**VEGFA – Vascular endothelial growth factor A, long form, Homo sapiens [P15692]**

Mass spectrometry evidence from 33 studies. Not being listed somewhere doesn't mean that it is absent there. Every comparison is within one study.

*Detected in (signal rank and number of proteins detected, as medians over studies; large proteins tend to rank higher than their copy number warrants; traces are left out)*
- inner limiting membrane: no. 110 of 670 (1 study)
- pancreatic islets: no. 57 of 82 (1 study)
- epiretinal membrane: no. 340 of 1200 (1 study)
- inner annulus fibrosus: no. 340 of 970 (1 study)
- NP/inner annulus fibrosus: no. 510 of 990 (1 study)
- outer annulus fibrosus: no. 1100 of 1500 (1 study)
- skin fibroblasts: no. 2300 of 3800 (1 study)
- choroid plexus organoids: no. 3900 of 6300 (1 study)
- colon organoids: no. 4700 of 7500 (1 study)
- retinal pigment epithelium: no. 4600 of 7100 (1 study)
- Merkel cell carcinoma xenograft tumor (Homo sapiens with Mus musculus): no. 5900 of 11000 (1 study)

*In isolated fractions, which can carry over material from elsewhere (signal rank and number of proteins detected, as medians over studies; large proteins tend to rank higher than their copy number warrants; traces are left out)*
- Kelly cells, culture medium: no. 53 of 690 (1 study)
- NB-19 cells, culture medium: no. 59 of 750 (1 study)
- fibroblasts, culture medium: no. 86 of 400 (1 study)
- colorectal cancer organoids, culture medium: no. 270 of 3700 (1 study)
- BxPC-3 cells, culture medium: no. 300 of 2600 (1 study)
- HS-5 cells, culture medium: no. 330 of 1900 (1 study)
- LoVo cells, culture medium: no. 380 of 2100 (1 study)
- bone marrow mesenchymal stromal cells, culture medium: no. 380 of 1900 (1 study)
- ASC52telo cells, extracellular vesicles: no. 670 of 3700 (1 study)
- glioblastoma cells, culture medium: no. 540 of 2400 (1 study)
- KM12L4a cells, culture medium: no. 640 of 2700 (1 study)
- LS1034 cells, culture medium: no. 1300 of 5700 (1 study)
- SW480 cells, culture medium: no. 1300 of 5100 (1 study)

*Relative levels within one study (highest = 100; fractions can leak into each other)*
- NCI-H1975 cells culture medium 100, NCI-H1437 cells culture medium 68, NCI-H23 cells culture medium 15

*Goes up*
- extracellular vesicles isolated from human amniotic fluid; term vs second trimester gestation: 3.5x (n=6)
- human Calu-3 lung adenocarcinoma cells; ancestral SARS-CoV-2 (7 days) vs UV-inactivated ancestral virus: 1.4x (n=3)
- choroid plexus organoids grown from a human stem cell line; 1% O2 for 24 h then 24 h normoxia vs healthy normoxia: 2x (n=9)
- 10-week cortical organoids differentiated from human induced pluripotent stem cells vs human induced pluripotent stem cells (UCLiOO017-A-1 line); cortical organoids (IDMA medium) vs undifferentiated iPSCs: quantified only in IDMA organoid (n=3)
- culture medium of human HaCaT keratinocytes; V8 protease (24 h) vs vehicle control: 2.2x (n=5)
- formalin-fixed paraffin-embedded endomyocardial biopsies from human heart; ATTR amyloidosis vs AL amyloidosis: 2.9x (n=28)
- human HFFF-TERT fibroblasts; MG132 (from 2 h after infection) vs no MG132, in vaccinia virus infection at 12 h: 2.9x (n=3)
- conditioned medium of human LX-2 hepatic stellate cell line; TGF-β1 vs untreated: 5.6x (n=4)
- conditioned medium of immortalized Duchenne muscular dystrophy human myotubes; TGFb1 (20 ng/ml, 5 h) vs untreated, both with control siRNA: 7.1x (n=3)
- conditioned medium of immortalized Duchenne muscular dystrophy human myotubes; TGFb1 (20 ng/ml, 5 h) vs untreated, both with SETDB1 knockdown: 5.8x (n=3)
- human NCI-H1944 lung adenocarcinoma cells; IFN-γ (24 h) vs no IFN-γ, both with PTP4A1 siRNA: 1.4x (n=3)
- human PC3 cells; compound T (48 h) vs DMSO: quantified only in PC3 T (n=3)
- human SW1222 colorectal cancer cells; hypoxia vs normoxia, both at pH 6.4: 9.7x (n=3)
- human SW1222 colorectal cancer cells; acidic pH 6.4 vs pH 7.4, both in hypoxia: 3.6x (n=3)

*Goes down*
- serum-free culture medium of human MDA-MB-231 breast cancer cells; palbociclib (7 days) vs DMSO: 3.1x (n=3)
- human induced pluripotent stem cell-derived retinal pigment epithelium monolayers; 12 h after enzymatic dissociation vs undissociated monolayer: 1.9x (n=3)
- human induced pluripotent stem cell-derived retinal pigment epithelium monolayers; 48 h after enzymatic dissociation vs undissociated monolayer: 2x (n=3)

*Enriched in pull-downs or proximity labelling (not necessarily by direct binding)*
- streptavidin pull-downs of surface proximity-biotinylated proteins from human BLM melanoma cells; anti-PD-L1 proximity biotinylation pull-down vs IgG1 isotype control: 6.1x (n=3)